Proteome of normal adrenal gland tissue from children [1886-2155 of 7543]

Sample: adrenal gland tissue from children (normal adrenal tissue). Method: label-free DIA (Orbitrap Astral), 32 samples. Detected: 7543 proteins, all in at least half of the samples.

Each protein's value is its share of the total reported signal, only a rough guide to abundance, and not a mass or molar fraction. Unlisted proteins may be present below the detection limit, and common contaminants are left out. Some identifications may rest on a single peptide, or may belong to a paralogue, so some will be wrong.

Plexin-B2 (PLXNB2): 75 ppm; N-acetylneuraminate-9-phosphate synthase (NANS): 75 ppm; Lipopolysaccharide-responsive and beige-like anchor protein (LRBA): 75 ppm; Ornithine aminotransferase, mitochondrial (OAT): 75 ppm; Serine/threonine-protein phosphatase CPPED1 (CPPED1): 75 ppm; Heat shock protein 105 kDa (HSPH1): 75 ppm; Schlafen family member 5 (SLFN5): 75 ppm; Protein S100-A8 (S100A8): 75 ppm; Protein NDRG1 (NDRG1): 75 ppm; NADH dehydrogenase [ubiquinone] flavoprotein 3, mitochondrial (NDUFV3): 75 ppm; Dual specificity mitogen-activated protein kinase kinase 5 (MAP2K5): 75 ppm; Proteasome subunit alpha type-3 (PSMA3): 75 ppm; Glucosamine-6-phosphate deaminase 1 (GNPDA1): 75 ppm; Treacle protein (TCOF1): 75 ppm; Protein PAXX (PAXX): 74 ppm; Cohesin subunit SA-1 (STAG1): 74 ppm; Ketohexokinase (KHK): 74 ppm; Immunoglobulin heavy variable 3-74 (IGHV3-74): 74 ppm; Coiled-coil domain-containing protein 134 (CCDC134): 74 ppm; Dehydrogenase/reductase SDR family member 6 (BDH2): 74 ppm.
GTP-binding protein Rheb (RHEB): 74 ppm; Phosphatidylinositol 4-kinase alpha (PI4KA): 74 ppm; Tyrosine-protein phosphatase non-receptor type 23 (PTPN23): 74 ppm; RNA-binding protein FXR1 (FXR1): 74 ppm; Podocan (PODN): 74 ppm; Monocyte differentiation antigen CD14 (CD14): 74 ppm; Paralemmin-1 (PALM): 74 ppm; Replication factor C subunit 5 (RFC5): 74 ppm; Endophilin-B2 (SH3GLB2): 74 ppm; Collectin-11 (COLEC11): 74 ppm; Translation initiation factor eIF2B subunit delta (EIF2B4): 74 ppm; Trans-3-hydroxy-L-proline dehydratase (L3HYPDH): 74 ppm; Mitogen-activated protein kinase 14 (MAPK14): 74 ppm; Mothers against decapentaplegic homolog 2 (SMAD2): 74 ppm; KN motif and ankyrin repeat domain-containing protein 1 (KANK1): 73 ppm; Peripheral plasma membrane protein CASK (CASK): 73 ppm; Carnitine O-acetyltransferase (CRAT): 73 ppm; Lysosomal acid glucosylceramidase (GBA1): 73 ppm; IgG receptor FcRn large subunit p51 (FCGRT): 73 ppm; NudC domain-containing protein 2 (NUDCD2): 73 ppm.
Glypican-6 (GPC6): 73 ppm; Queuine tRNA-ribosyltransferase catalytic subunit 1 (QTRT1): 73 ppm; Intermembrane lipid transfer protein VPS13C (VPS13C): 73 ppm; Trafficking protein particle complex subunit 4 (TRAPPC4): 73 ppm; SWI/SNF-related matrix-associated actin-dependent regulator of chromatin subfamily A member 5 (SMARCA5): 73 ppm; ABC-type organic anion transporter ABCA8 (ABCA8): 73 ppm; Protein 4.1 (EPB41): 73 ppm; Beta-adrenergic receptor kinase 1 (GRK2): 73 ppm; Mitochondrial amidoxime reducing component 2 (MTARC2): 72 ppm; 2'-5'-oligoadenylate synthase 3 (OAS3): 72 ppm; Polymerase delta-interacting protein 3 (POLDIP3): 72 ppm; Large ribosomal subunit protein uL18 (RPL5): 72 ppm; Myeloid cell nuclear differentiation antigen (MNDA): 72 ppm; Transmembrane protein 245 (TMEM245): 72 ppm; Tropomodulin-1 (TMOD1): 72 ppm; NBAS subunit of NRZ tethering complex (NBAS): 72 ppm; ATP-dependent 6-phosphofructokinase, platelet type (PFKP): 72 ppm; Serine hydrolase BPHL (BPHL): 72 ppm; TBC1 domain family member 9B (TBC1D9B): 72 ppm; Microtubule-associated protein 1S (MAP1S): 72 ppm.
Glycogen [starch] synthase, muscle (GYS1): 72 ppm; Protein S100-A11 (S100A11): 72 ppm; Probable serine carboxypeptidase CPVL (CPVL): 72 ppm; Chronophin (PDXP): 72 ppm; Hepatoma-derived growth factor-related protein 3 (HDGFL3): 72 ppm; Isochorismatase domain-containing protein 2 (ISOC2): 72 ppm; Signal recognition particle receptor subunit beta (SRPRB): 72 ppm; ARF GTPase-activating protein GIT2 (GIT2): 72 ppm; Charged multivesicular body protein 6 (CHMP6): 72 ppm; Synemin (SYNM): 71 ppm; Small nuclear ribonucleoprotein Sm D1 (SNRPD1): 71 ppm; WD40 repeat-containing protein SMU1 (SMU1): 71 ppm; Vesicle transport through interaction with t-SNAREs homolog 1B (VTI1B): 71 ppm; Uridine 5'-monophosphate synthase (UMPS): 71 ppm; Clathrin interactor 1 (CLINT1): 71 ppm; Translation machinery-associated protein 7 (TMA7): 71 ppm; S-adenosylhomocysteine hydrolase-like protein 1 (AHCYL1): 71 ppm; Small nuclear ribonucleoprotein F (SNRPF): 71 ppm; Unconventional myosin-Ib (MYO1B): 71 ppm; Secernin-2 (SCRN2): 71 ppm.
Transcription initiation factor IIA subunit 1 (GTF2A1): 71 ppm; Inosine-5'-monophosphate dehydrogenase 2 (IMPDH2): 70 ppm; 4'-phosphopantetheine phosphatase (PANK4): 70 ppm; Serrate RNA effector molecule homolog (SRRT): 70 ppm; Mitochondrial carrier homolog 1 (MTCH1): 70 ppm; Transmembrane emp24 domain-containing protein 7 (TMED7): 70 ppm; RNA helicase aquarius (AQR): 70 ppm; Ran GTPase-activating protein 1 (RANGAP1): 70 ppm; VPS35 endosomal protein-sorting factor-like (VPS35L): 70 ppm; Ubiquitin-like modifier-activating enzyme 5 (UBA5): 70 ppm; Alpha-L-iduronidase (IDUA): 70 ppm; Neuronal cell adhesion molecule (NRCAM): 70 ppm; 1-acyl-sn-glycerol-3-phosphate acyltransferase alpha (AGPAT1): 70 ppm; Nicotinate-nucleotide pyrophosphorylase [carboxylating] (QPRT): 70 ppm; Protein FMC1 homolog (FMC1): 70 ppm; Inositol polyphosphate 1-phosphatase (INPP1): 70 ppm; Galectin-related protein (LGALSL): 70 ppm; Proteasome subunit beta type-8 (PSMB8): 70 ppm; Luc7-like protein 3 (LUC7L3): 70 ppm; Alpha-N-acetylgalactosaminidase (NAGA): 70 ppm.
Transcription factor A, mitochondrial (TFAM): 70 ppm; Adaptin ear-binding coat-associated protein 1 (NECAP1): 69 ppm; HEAT repeat-containing protein 1 (HEATR1): 69 ppm; Clustered mitochondria protein homolog (CLUH): 69 ppm; Tumor necrosis factor receptor type 1-associated DEATH domain protein (TRADD): 69 ppm; Melanoma inhibitory activity protein 2 (MIA2): 69 ppm; HLA class II histocompatibility antigen gamma chain (CD74): 69 ppm; PHD and RING finger domain-containing protein 1 (PHRF1): 69 ppm; Transportin-2 (TNPO2): 69 ppm; Guanine nucleotide-binding protein G(o) subunit alpha (GNAO1): 69 ppm; Coronin-1C (CORO1C): 69 ppm; DnaJ homolog subfamily C member 25 (DNAJC25): 69 ppm; Serine/threonine-protein phosphatase 2A 55 kDa regulatory subunit B alpha isoform (PPP2R2A): 69 ppm; NADH dehydrogenase [ubiquinone] iron-sulfur protein 7, mitochondrial (NDUFS7): 69 ppm; Zinc-alpha-2-glycoprotein (AZGP1): 69 ppm; COP9 signalosome complex subunit 2 (COPS2): 69 ppm; Protein S100-A4 (S100A4): 69 ppm; Guanine nucleotide exchange protein SMCR8 (SMCR8): 69 ppm; Signal recognition particle subunit SRP72 (SRP72): 69 ppm; CTD nuclear envelope phosphatase 1 (CTDNEP1): 69 ppm.
Golgi-specific brefeldin A-resistance guanine nucleotide exchange factor 1 (GBF1): 69 ppm; General transcription factor II-I (GTF2I): 69 ppm; Transmembrane protein 179B (TMEM179B): 69 ppm; Zyxin (ZYX): 69 ppm; Lanosterol 14-alpha demethylase (CYP51A1): 69 ppm; Serine/threonine-protein kinase TAO3 (TAOK3): 69 ppm; Alanine--tRNA ligase, mitochondrial (AARS2): 69 ppm; HLA class II histocompatibility antigen, DRB1 beta chain (HLA-DRB1): 68 ppm; Glycogen debranching enzyme (AGL): 68 ppm; Importin subunit alpha-4 (KPNA3): 68 ppm; Protein canopy homolog 4 (CNPY4): 68 ppm; UBX domain-containing protein 1 (UBXN1): 68 ppm; Rab3 GTPase-activating protein catalytic subunit (RAB3GAP1): 68 ppm; ATP synthase F(0) complex subunit k, mitochondrial (ATP5MK): 68 ppm; Plasma membrane ascorbate-dependent reductase CYBRD1 (CYBRD1): 68 ppm; Huntingtin (HTT): 68 ppm; Matrix metalloproteinase-14 (MMP14): 68 ppm; Arginine and glutamate-rich protein 1 (ARGLU1): 68 ppm; ATP-dependent clpX-like chaperone, mitochondrial (CLPX): 68 ppm; Malonate--CoA ligase ACSF3, mitochondrial (ACSF3): 68 ppm.
Mannose-P-dolichol utilization defect 1 protein (MPDU1): 68 ppm; Uncharacterized protein C11orf96 (C11orf96): 68 ppm; AP-1 complex subunit mu-1 (AP1M1): 68 ppm; Calcyclin-binding protein (CACYBP): 68 ppm; Procollagen C-endopeptidase enhancer 1 (PCOLCE): 68 ppm; Tetratricopeptide repeat protein 9A (TTC9): 68 ppm; Alpha-crystallin B chain (CRYAB): 68 ppm; L-aminoadipate-semialdehyde dehydrogenase-phosphopantetheinyl transferase (AASDHPPT): 68 ppm; RNA-binding protein with serine-rich domain 1 (RNPS1): 68 ppm; Junction plakoglobin (JUP): 67 ppm; Immunoglobulin lambda variable 9-49 (IGLV9-49): 67 ppm; Nesprin-3 (SYNE3): 67 ppm; Leucine carboxyl methyltransferase 1 (LCMT1): 67 ppm; Lysophospholipase-like protein 1 (LYPLAL1): 67 ppm; Inhibitor of nuclear factor kappa-B kinase-interacting protein (IKBIP): 67 ppm; Coatomer subunit gamma-2 (COPG2): 67 ppm; NAD(+) hydrolase SARM1 (SARM1): 67 ppm; Coronin-7 (CORO7): 67 ppm; NIF3-like protein 1 (NIF3L1): 67 ppm; Histone-binding protein RBBP7 (RBBP7): 67 ppm.
Large ribosomal subunit protein uL30 (RPL7): 67 ppm; Nicotinamide/nicotinic acid mononucleotide adenylyltransferase 1 (NMNAT1): 67 ppm; Y-box-binding protein 1 (YBX1): 67 ppm; Transmembrane glycoprotein NMB (GPNMB): 67 ppm; Cytochrome c oxidase subunit 5A, mitochondrial (COX5A): 67 ppm; Formin-like protein 2 (FMNL2): 67 ppm; ERO1-like protein alpha (ERO1A): 67 ppm; NudC domain-containing protein 1 (NUDCD1): 67 ppm; Palmitoyl-protein thioesterase ABHD10, mitochondrial (ABHD10): 67 ppm; Unconventional myosin-Va (MYO5A): 67 ppm; Insulin-like growth factor 2 mRNA-binding protein 2 (IGF2BP2): 67 ppm; Microtubule-actin cross-linking factor 1, isoforms 1/2/3/4/5 (MACF1): 67 ppm; Charged multivesicular body protein 4b (CHMP4B): 67 ppm; Immunoglobulin heavy variable 3-72 (IGHV3-72): 67 ppm; Vasodilator-stimulated phosphoprotein (VASP): 66 ppm; Short/branched chain specific acyl-CoA dehydrogenase, mitochondrial (ACADSB): 66 ppm; Arylsulfatase A (ARSA): 66 ppm; Thioredoxin domain-containing protein 17 (TXNDC17): 66 ppm; Serine/threonine-protein kinase PAK 1 (PAK1): 66 ppm; Sodium/hydrogen exchanger 1 (SLC9A1): 66 ppm.
Tyrosine-protein phosphatase non-receptor type 12 (PTPN12): 66 ppm; ATP-binding cassette sub-family F member 3 (ABCF3): 66 ppm; Serine/threonine-protein kinase 3 (STK3): 66 ppm; Sorting nexin-18 (SNX18): 66 ppm; Alpha-N-acetylglucosaminidase (NAGLU): 66 ppm; Myosin phosphatase Rho-interacting protein (MPRIP): 66 ppm; V-type proton ATPase subunit G 1 (ATP6V1G1): 66 ppm; Nesprin-1 (SYNE1): 66 ppm; Cleavage and polyadenylation specificity factor subunit 3 (CPSF3): 66 ppm; 5-hydroxymethyl-dUMP N-hydrolase (DNPH1): 66 ppm; Aldehyde dehydrogenase family 16 member A1 (ALDH16A1): 66 ppm; Transmembrane protein 70, mitochondrial (TMEM70): 66 ppm; ADP-ribose glycohydrolase MACROD1 (MACROD1): 65 ppm; NAD-dependent protein deacetylase sirtuin-2 (SIRT2): 65 ppm; Heat shock 70 kDa protein 4L (HSPA4L): 65 ppm; Spermidine synthase (SRM): 65 ppm; Ferrochelatase, mitochondrial (FECH): 65 ppm; Selenocysteine-specific elongation factor (EEFSEC): 65 ppm; Complement decay-accelerating factor (CD55): 65 ppm; Dolichyl-phosphate beta-glucosyltransferase (ALG5): 65 ppm.
Translin-associated protein X (TSNAX): 65 ppm; Superkiller complex protein 3 (SKIC3): 65 ppm; AP-1 complex subunit sigma-1A (AP1S1): 65 ppm; Vacuolar protein sorting-associated protein 37C (VPS37C): 65 ppm; Regulation of nuclear pre-mRNA domain-containing protein 1A (RPRD1A): 65 ppm; Ufm1-specific protease 2 (UFSP2): 65 ppm; Wolframin (WFS1): 65 ppm; Myeloblastin (PRTN3): 65 ppm; Diphosphomevalonate decarboxylase (MVD): 65 ppm; Drebrin-like protein (DBNL): 65 ppm; Splicing factor 45 (RBM17): 65 ppm; EMILIN-3 (EMILIN3): 65 ppm; Liprin-beta-1 (PPFIBP1): 65 ppm; Peptidyl-prolyl cis-trans isomerase-like 3 (PPIL3): 65 ppm; Collagen alpha-1(II) chain (COL2A1): 65 ppm; Pyridoxal-dependent decarboxylase domain-containing protein 1 (PDXDC1): 65 ppm; Peptidyl-prolyl cis-trans isomerase D (PPID): 65 ppm; RNA polymerase-associated protein RTF1 homolog (RTF1): 64 ppm; Arf-GAP domain and FG repeat-containing protein 1 (AGFG1): 64 ppm; 14-3-3 protein sigma (SFN): 64 ppm.
Actin gamma 1 (ACTG1): 64 ppm; Nucleoside diphosphate kinase B (NME2): 64 ppm; Tyrosine-protein phosphatase non-receptor type 11 (PTPN11): 64 ppm; Dolichyl-diphosphooligosaccharide--protein glycosyltransferase subunit MAGT1 (MAGT1): 64 ppm; Actin-related protein 2/3 complex subunit 1B (ARPC1B): 64 ppm; Charged multivesicular body protein 2a (CHMP2A): 64 ppm; CCR4-NOT transcription complex subunit 1 (CNOT1): 64 ppm; MYG1 exonuclease (MYG1): 64 ppm; Transcription factor p65 (RELA): 64 ppm; 26S proteasome regulatory subunit 10B (PSMC6): 64 ppm; Schlafen family member 11 (SLFN11): 64 ppm; Serine/threonine-protein phosphatase PP1-beta catalytic subunit (PPP1CB): 64 ppm; Na(+)/H(+) exchange regulatory cofactor NHE-RF2 (NHERF2): 64 ppm; Alpha-centractin (ACTR1A): 64 ppm; Dipeptidyl peptidase 3 (DPP3): 64 ppm; Phosphoribosyl pyrophosphate synthase-associated protein 1 (PRPSAP1): 64 ppm; Nuclear receptor coactivator 5 (NCOA5): 64 ppm; Splicing factor 3B subunit 6 (SF3B6): 64 ppm; U2 snRNP-associated SURP motif-containing protein (U2SURP): 64 ppm; RNA-binding protein 42 (RBM42): 64 ppm.
Small ribosomal subunit protein mS22 (MRPS22): 64 ppm; Glutamate--cysteine ligase regulatory subunit (GCLM): 63 ppm; Heat shock 70 kDa protein 12B (HSPA12B): 63 ppm; Hepatoma-derived growth factor-related protein 2 (HDGFL2): 63 ppm; Eukaryotic translation initiation factor 6 (EIF6): 63 ppm; TP53-binding protein 1 (TP53BP1): 63 ppm; von Willebrand factor A domain-containing protein 8 (VWA8): 63 ppm; Mitochondrial-processing peptidase subunit beta (PMPCB): 63 ppm; Arf-GAP with Rho-GAP domain, ANK repeat and PH domain-containing protein 1 (ARAP1): 63 ppm; Nucleolar protein 3 (NOL3): 63 ppm; Dynactin subunit 4 (DCTN4): 63 ppm; PAT complex subunit CCDC47 (CCDC47): 63 ppm; Solute carrier family 12 member 4 (SLC12A4): 63 ppm; Mitochondrial import inner membrane translocase subunit Tim22 (TIMM22): 63 ppm; Coiled-coil domain-containing protein 124 (CCDC124): 63 ppm; Tryptophan--tRNA ligase, cytoplasmic (WARS1): 63 ppm; EPM2A-interacting protein 1 (EPM2AIP1): 63 ppm; Dystroglycan 1 (DAG1): 63 ppm; U6 snRNA-associated Sm-like protein LSm2 (LSM2): 63 ppm; NADH dehydrogenase [ubiquinone] 1 alpha subcomplex subunit 7 (NDUFA7): 63 ppm.
Ribonuclease 3 (DROSHA): 63 ppm; Eukaryotic translation initiation factor 4 gamma 3 (EIF4G3): 63 ppm; eIF5-mimic protein 1 (BZW2): 63 ppm; Fructosamine-3-kinase (FN3K): 63 ppm; Cardiomyopathy-associated protein 5 (CMYA5): 63 ppm; Stromal membrane-associated protein 1 (SMAP1): 63 ppm; NADH dehydrogenase [ubiquinone] 1 beta subcomplex subunit 11, mitochondrial (NDUFB11): 63 ppm; Phospholipid phosphatase 3 (PLPP3): 63 ppm; Heat shock 70 kDa protein 13 (HSPA13): 63 ppm; Y-box-binding protein 3 (YBX3): 62 ppm.